# 4-Hydroxybutyric acid

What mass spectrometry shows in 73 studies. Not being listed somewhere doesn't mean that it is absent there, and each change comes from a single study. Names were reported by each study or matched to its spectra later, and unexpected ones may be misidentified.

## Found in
blood serum (Mus musculus): 8 studies
blood plasma (Homo sapiens): 5 studies
liver (Mus musculus): 5 studies
blood plasma (Mus musculus): 4 studies
skeletal muscle (Bos taurus): 3 studies
heart (Mus musculus): 3 studies
whole body (Drosophila melanogaster): 2 studies
cerebrospinal fluid (Homo sapiens): 2 studies
liver (Homo sapiens): 2 studies
lung (Mus musculus): 2 studies
liver (Rattus norvegicus): 2 studies
right ventricle (Rattus norvegicus): 2 studies
cultured cells (Acinetobacter johnsonii): 1 study
cultured cells (Acinetobacter radioresistens): 1 study
edible part (Allium cepa): 1 study
seedling (Arabidopsis thaliana): 1 study
inflorescence (Arabidopsis thaliana): 1 study
leaf (Arabidopsis thaliana): 1 study
root (Arabidopsis thaliana): 1 study
cultured cells (Beauveria bassiana): 1 study
edible part (Beta vulgaris): 1 study
blood plasma (Bos taurus): 1 study
uterine fluid (Bos taurus): 1 study
duodenum (Canis lupus familiaris): 1 study
ileum (Canis lupus familiaris): 1 study
colon (Canis lupus familiaris): 1 study
rectum (Canis lupus familiaris): 1 study
edible part (Daucus carota): 1 study
head (Drosophila melanogaster): 1 study
whole body (Drosophila pseudoobscura): 1 study
whole body (Drosophila sechellia): 1 study
whole body (Drosophila simulans): 1 study
cultured cells (Escherichia coli): 1 study
feces (Felis catus): 1 study
edible part (Fragaria x ananassa): 1 study
edible part (Glycine max): 1 study
urine (Homo sapiens): 1 study
PC-3 cells (Homo sapiens): 1 study
K562 cells (Homo sapiens): 1 study
feces (Homo sapiens with microbial community): 1 study
feces (Homo sapiens): 1 study
hPSC-derived Schwann cells (Homo sapiens): 1 study
cerebellum (Homo sapiens): 1 study
inferior temporal gyrus (Homo sapiens): 1 study
multiple myeloma cells (Homo sapiens): 1 study
rectal tumor (Homo sapiens): 1 study
glioblastoma cells (Homo sapiens): 1 study
edible part (Lactuca sativa): 1 study
juvenile (Metacarcinus magister): 1 study
blood plasma (Mirounga angustirostris): 1 study
kidney (Mus musculus): 1 study
blood serum (Mus musculus with Pseudomonas aeruginosa): 1 study
bone marrow-derived macrophages (Mus musculus): 1 study
cecal contents (Mus musculus with Clostridium sporogenes): 1 study
feces (Mus musculus with Clostridium sporogenes): 1 study
urine (Mus musculus): 1 study
cecal contents (Mus musculus with Bacteroides thetaiotaomicron with Clostridium sporogenes with Escherichia coli): 1 study
cecal contents (Mus musculus with Bacteroides thetaiotaomicron with Clostridium sporogenes with Escherichia coli with Clostridioides difficile): 1 study
blood plasma (Mus musculus with Plasmodium chabaudi): 1 study
cerebral cortex (Mus musculus): 1 study
colon mucosa (Mus musculus): 1 study
microglia (Mus musculus): 1 study
feces (Mus musculus): 1 study
edible part (Ocimum basilicum): 1 study
edible part (Phaseolus vulgaris): 1 study
fruit (Phoenix dactylifera): 1 study
duodenum (Rattus norvegicus): 1 study
ileum (Rattus norvegicus): 1 study
heart (Rattus norvegicus): 1 study
blood serum (Rattus norvegicus): 1 study
esophageal epithelium (Rattus norvegicus): 1 study
blood plasma (Rattus norvegicus): 1 study
feces (Sus scrofa): 1 study
feces (Sus scrofa with Escherichia coli): 1 study
root (Thesium chinense): 1 study
haustorium (Thesium chinense): 1 study
seed (Vigna unguiculata): 1 study
edible part (Zea mays): 1 study
feces (microbial community with Canis lupus familiaris): 1 study

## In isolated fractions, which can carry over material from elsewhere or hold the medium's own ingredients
cultured cells, culture medium (Acinetobacter johnsonii): 1 study
cultured cells, culture medium (Acinetobacter radioresistens): 1 study
cultured cells, culture medium (Escherichia coli): 1 study

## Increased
60 min vs 0 min after glucose tolerance test without GLP-1, late fasting [blood plasma of fasting northern elephant seals]: 1.7× (n=5)
db/db diabetic vs db/m control, both at night (ZT17) [EDTA blood plasma of 10-month-old male db/db mice vs EDTA blood plasma of 10-month-old male db/m mice]: 2.2× (n=3)
LPS vs saline, 8 h after administration [blood plasma of lactating Holstein cows given a triglyceride infusion and fasted for 16 h]: 1.6× (n=5)
3 h after moderate-intensity exercise vs before exercise [blood plasma of untrained adult men in the moderate-intensity exercise arm]: 2.5× (n=9)
3 h after sprint-interval exercise vs before exercise [blood plasma of untrained adult men in the sprint-interval exercise arm]: 2.2× (n=10)
toxin-deficient C. difficile R20291 infection vs uninfected [cecal contents of gnotobiotic Swiss Webster mice colonized with B. thetaiotaomicron, C. sporogenes and E. coli]: 3.5× (n=4)
soaked 5 h vs control (unsoaked) seeds [seeds of cowpea (Vigna unguiculata)]: 2.3× (n=3)

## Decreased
wild-type vs toxin-deficient C. difficile R20291 infection [cecal contents of gnotobiotic Swiss Webster mice colonized with B. thetaiotaomicron, C. sporogenes and E. coli]: 2.2× (n=5)
high-cellulose purified diet with 1.9% inulin vs low-fiber purified diet, both with anti-PD-1 [feces of female C57BL/6J mice bearing subcutaneous tumors]: 1.8× (n=6)
high-cellulose purified diet with 8% inulin vs low-fiber purified diet, both with anti-PD-1 [feces of female C57BL/6J mice bearing subcutaneous tumors]: 1.9× (n=6)
high-fat chow vs control chow [liver of adult male C57BL/6N mice]: 1.8× (n=7)
very high-fat chow vs control chow [liver of adult male C57BL/6N mice]: 2.3× (n=8)
germinated 24 h (30 °C, 6 h light, 110% water) vs soaked 5 h [seeds of cowpea (Vigna unguiculata)]: 5.1× (n=3)